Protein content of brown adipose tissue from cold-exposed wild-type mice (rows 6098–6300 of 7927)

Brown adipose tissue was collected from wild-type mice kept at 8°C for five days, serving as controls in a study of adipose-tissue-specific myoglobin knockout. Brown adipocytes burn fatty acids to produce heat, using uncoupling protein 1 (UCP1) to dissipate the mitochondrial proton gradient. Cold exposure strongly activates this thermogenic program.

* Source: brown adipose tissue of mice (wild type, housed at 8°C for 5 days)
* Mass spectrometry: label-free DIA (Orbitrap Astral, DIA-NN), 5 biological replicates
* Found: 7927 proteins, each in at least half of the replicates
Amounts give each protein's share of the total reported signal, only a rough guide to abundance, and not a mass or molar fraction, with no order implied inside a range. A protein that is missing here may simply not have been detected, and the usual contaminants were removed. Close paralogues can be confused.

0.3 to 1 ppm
symbol	description
Aar2	Protein AAR2 homolog
Abhd17a	Alpha/beta hydrolase domain-containing protein 17A
Abitram	Protein Abitram
Acot12	Acetyl-coenzyme A thioesterase
Actr8	Actin-related protein 8
Adar	Double-stranded RNA-specific adenosine deaminase
Adck5	Uncharacterized aarF domain-containing protein kinase 5
Adgrl2	Adhesion G protein-coupled receptor L2
Afap1l2	Actin filament-associated protein 1-like 2
Afg2b	ATPase family gene 2 protein homolog B
Amotl1	Angiomotin-like protein 1
Ankrd13c	Ankyrin repeat domain-containing protein 13C
Aox3	Aldehyde oxidase 3
Arhgap30	Rho GTPase-activating protein 30
Arl6ip4	ADP-ribosylation factor-like protein 6-interacting protein 4
Ascc2	Activating signal cointegrator 1 complex subunit 2
Atg13	Autophagy-related protein 13
Atp11b	Phospholipid-transporting ATPase IF
Atp2c1	Calcium-transporting ATPase type 2C member 1
Atp4b	Potassium-transporting ATPase subunit beta
Atp6ap2	Renin receptor
Bcl10	B-cell lymphoma/leukemia 10
Birc2	Baculoviral IAP repeat-containing protein 2
Cacna1s	Voltage-dependent L-type calcium channel subunit alpha-1S
Cand2	Cullin-associated NEDD8-dissociated protein 2
Cant1	Soluble calcium-activated nucleotidase 1
Cd99	CD99 antigen
Cdk13	Cyclin-dependent kinase 13
Cdk16	Cyclin-dependent kinase 16
Cdkal1	Threonylcarbamoyladenosine tRNA methylthiotransferase
Cebpa	CCAAT/enhancer-binding protein alpha
Cela2a	Chymotrypsin-like elastase family member 2A
Cenpa	Histone H3-like centromeric protein A
Cep350	Centrosome-associated protein 350
Chil3	Chitinase-like protein 3
Cldnd1	Claudin domain-containing protein 1
Dcaf13	DDB1- and CUL4-associated factor 13
Dcaf5	DDB1- and CUL4-associated factor 5
Dclk1	Serine/threonine-protein kinase DCLK1
Dennd5b	DENN domain-containing protein 5B
Dimt1	Dimethyladenosine transferase
Dipk1a	Divergent protein kinase domain 1A
Dmac2	Distal membrane-arm assembly complex protein 2
Dnaaf9	Dynein axonemal assembly factor 9
Dnajb14	DnaJ homolog subfamily B member 14
Dnase1l1	Deoxyribonuclease-1-like 1
Dsp	Desmoplakin
Dtna	Dystrobrevin alpha
Dusp19	Dual specificity protein phosphatase 19
Dvl2	Segment polarity protein dishevelled homolog DVL-2
Dxo	Decapping and exoribonuclease protein
Edc3	Enhancer of mRNA-decapping protein 3
Edem3	ER degradation-enhancing alpha-mannosidase-like protein 3
Emb	Embigin
Emg1	Ribosomal RNA small subunit methyltransferase NEP1
Ep300	Histone acetyltransferase p300
Epb41l5	Band 4.1-like protein 5
Fbxo45	F-box/SPRY domain-containing protein 1
Fbxw11	F-box/WD repeat-containing protein 11
Fgfr1op2	FGFR1 oncogene partner 2 homolog
Fgfrl1	Fibroblast growth factor receptor-like 1
Filip1l	Filamin A-interacting protein 1-like
Fstl1	Follistatin-related protein 1
Fyb1	FYN-binding protein 1
Gas6	Growth arrest-specific protein 6
Gemin2	Gem-associated protein 2
Glmn	Glomulin
Gm4952	Glycine N-acyltransferase-like protein
Gpatch11	G patch domain-containing protein 11
Gpr180	Integral membrane protein GPR180
Grk5	G protein-coupled receptor kinase 5
Gtf2h2	General transcription factor IIH subunit 2
Gxylt1	Glucoside xylosyltransferase 1
Hmg20a	High mobility group protein 20A
Hsd3b7	3 beta-hydroxysteroid dehydrogenase type 7
Hspb6	Heat shock protein beta-6
Hyal1	Hyaluronidase-1
Hypk	Huntingtin-interacting protein K
Inpp4b	Type II inositol 3,4-bisphosphate 4-phosphatase
Ints11	Integrator complex subunit 11
Islr	Immunoglobulin superfamily containing leucine-rich repeat protein
Kctd21	BTB/POZ domain-containing protein KCTD21
Khnyn	Protein KHNYN
Klc3	Kinesin light chain 3
Klhl40	Kelch-like protein 40
Ksr1	Kinase suppressor of Ras 1
Loxl2	Lysyl oxidase homolog 2
Lrrk2	Leucine-rich repeat serine/threonine-protein kinase 2
Lsm14b	Protein LSM14 homolog B
Manea	Glycoprotein endo-alpha-1,2-mannosidase
Map3k11	Mitogen-activated protein kinase kinase kinase 11
Map4k2	Mitogen-activated protein kinase kinase kinase kinase 2
Mapkap1	Target of rapamycin complex 2 subunit MAPKAP1
Masp1	Mannan-binding lectin serine protease 1
Med23	Mediator of RNA polymerase II transcription subunit 23
Mfsd1	Lysosomal dipeptide transporter MFSD1
Mgrn1	E3 ubiquitin-protein ligase MGRN1
Mid1	E3 ubiquitin-protein ligase Midline-1
Mon1a	Vacuolar fusion protein MON1 homolog A
Morf4l2	Mortality factor 4-like protein 2
Msrb1	Methionine-R-sulfoxide reductase B1
Mtcl2	Microtubule cross-linking factor 2
Mtmr12	Myotubularin-related protein 12
Mtrr	Methionine synthase reductase
Myo10	Unconventional myosin-X
Nab2	NGFI-A-binding protein 2
Nbea	Neurobeachin
Ncf1	Neutrophil cytosol factor 1
Nedd1	Protein NEDD1
Nfat5	Nuclear factor of activated T-cells 5
Nfatc3	Nuclear factor of activated T-cells, cytoplasmic 3
Nol11	Nucleolar protein 11
Notch4	Neurogenic locus notch homolog protein 4
Nrf1	Nuclear respiratory factor 1
Nt5e	5'-nucleotidase
Oasl1	2'-5'-oligoadenylate synthase-like protein 1
Orc4	Origin recognition complex subunit 4
Ormdl1	ORM1-like protein 1
Osbpl5	Oxysterol-binding protein-related protein 5
Padi2	Protein-arginine deiminase type-2
Parg	Poly(ADP-ribose) glycohydrolase
Pdxp	Chronophin
Peds1	Plasmanylethanolamine desaturase 1
Pigh	Phosphatidylinositol N-acetylglucosaminyltransferase subunit H
Pla2r1	Secretory phospholipase A2 receptor
Plcl1	Inactive phospholipase C-like protein 1
Pld1	Phospholipase D1
Plekhh3	Pleckstrin homology domain-containing family H member 3
Plekhm2	Pleckstrin homology domain-containing family M member 2
Pnpla3	1-acylglycerol-3-phosphate O-acyltransferase Pnpla3
Pola1	DNA polymerase alpha catalytic subunit
Polg2	DNA polymerase subunit gamma-2
Polr1g	DNA-directed RNA polymerase I subunit RPA34
Polr2l	DNA-directed RNA polymerases I, II, and III subunit RPABC5
Polr3b	DNA-directed RNA polymerase III subunit RPC2
Polr3f	DNA-directed RNA polymerase III subunit RPC6
Polr3h	DNA-directed RNA polymerase III subunit RPC8
Pomt2	Protein O-mannosyl-transferase 2
Ppm1l	Protein phosphatase 1L
Ppp1r2	Protein phosphatase inhibitor 2
Prkab2	5'-AMP-activated protein kinase subunit beta-2
Procr	Endothelial protein C receptor
Prpf38a	Pre-mRNA-splicing factor 38A
Ptpre	Receptor-type tyrosine-protein phosphatase epsilon
Q8C5K5	Uncharacterized protein CXorf38 homolog
Q8R092	Protein C1orf43 homolog
Qtrt2	Queuine tRNA-ribosyltransferase accessory subunit 2
R3hcc1l	Coiled-coil domain-containing protein R3HCC1L
Rabepk	Rab9 effector protein with kelch motifs
Ralbp1	RalA-binding protein 1
Rapgef3	Rap guanine nucleotide exchange factor 3
Rnaseh2b	Ribonuclease H2 subunit B
Rpap1	RNA polymerase II-associated protein 1
Samd4b	Protein Smaug homolog 2
Serpina3c	Serine protease inhibitor A3C
Serpine2	Glia-derived nexin
Shb	SH2 domain-containing adapter protein B
Slc23a2	Solute carrier family 23 member 2
Slc26a11	Sodium-independent sulfate anion transporter
Slc2a3	Solute carrier family 2, facilitated glucose transporter member 3
Slc39a11	Zinc transporter ZIP11
Slc49a4	Solute carrier family 49 member 4
Smg8	Nonsense-mediated mRNA decay factor SMG8
Snx10	Sorting nexin-10
Snx30	Sorting nexin-30
Sos2	Son of sevenless homolog 2
Speg	Striated muscle-specific serine/threonine-protein kinase
Spns2	Sphingosine-1-phosphate transporter SPNS2
Ssh3	Protein phosphatase Slingshot homolog 3
Stk11ip	Serine/threonine-protein kinase 11-interacting protein
Ston1	Stonin-1
Strada	STE20-related kinase adapter protein alpha
Surf6	Surfeit locus protein 6
Syngr3	Synaptogyrin-3
Taf11	Transcription initiation factor TFIID subunit 11
Taf6	Transcription initiation factor TFIID subunit 6
Tafazzin	Tafazzin
Tbc1d10a	TBC1 domain family member 10A
Tbc1d23	TBC1 domain family member 23
Thada	tRNA (32-2'-O)-methyltransferase regulator THADA
Tmcc1	Transmembrane and coiled-coil domains protein 1
Tmed8	Protein TMED8
Tmem63a	Mechanosensitive cation channel TMEM63A
Tmem68	DGAT1/2-independent enzyme synthesizing storage lipids
Toe1	Target of EGR1 protein 1
Tom1l1	TOM1-like protein 1
Trim24	Transcription intermediary factor 1-alpha
Trim33	E3 ubiquitin-protein ligase TRIM33
Trpm7	Transient receptor potential cation channel subfamily M member 7
Tsc22d3	TSC22 domain family protein 3
Tubgcp6	Gamma-tubulin complex component 6
Ubtd2	Ubiquitin domain-containing protein 2
Ulk1	Serine/threonine-protein kinase ULK1
Unc13d	Protein unc-13 homolog D
Usp30	Ubiquitin carboxyl-terminal hydrolase 30
Utp14a	U3 small nucleolar RNA-associated protein 14 homolog A
Utp15	U3 small nucleolar RNA-associated protein 15 homolog
Wdr74	WD repeat-containing protein 74
Wwp1	NEDD4-like E3 ubiquitin-protein ligase WWP1
Wwp2	NEDD4-like E3 ubiquitin-protein ligase WWP2
Zc3h14	Zinc finger CCCH domain-containing protein 14
Znf330	Zinc finger protein 330
Znf706	Zinc finger protein 706